# CKAP5 (Cytoskeleton associated protein 5) in Gallus gallus

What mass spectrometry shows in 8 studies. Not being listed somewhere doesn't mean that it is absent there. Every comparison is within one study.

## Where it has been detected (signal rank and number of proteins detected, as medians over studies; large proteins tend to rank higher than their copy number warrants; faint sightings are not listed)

- bursa of Fabricius (Gallus gallus with Reticuloendotheliosis virus) [#80 of 5600 (1 study)]
- midbrain [#250 of 5800 (1 study)]
- DT40 cells [#300 of 5100 (2 studies, 160 to 440)]
- chondrogenic micromass culture [#820 of 5900 (1 study)]
- brain [#1100 of 6300 (1 study)]
- embryonic fibroblasts [#900 of 2300 (1 study)]
- liver [#2200 of 5300 (1 study)]

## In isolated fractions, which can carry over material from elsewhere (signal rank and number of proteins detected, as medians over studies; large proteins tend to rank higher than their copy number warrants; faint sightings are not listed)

- DT40 cells, chromatin [#860 of 4200 (1 study)]

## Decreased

- day 6 vs day 1 of chondrogenic culture [chondrogenic micromass cultures from chicken embryonic limb bud chondroprogenitor cells]: 1.7× (n=3)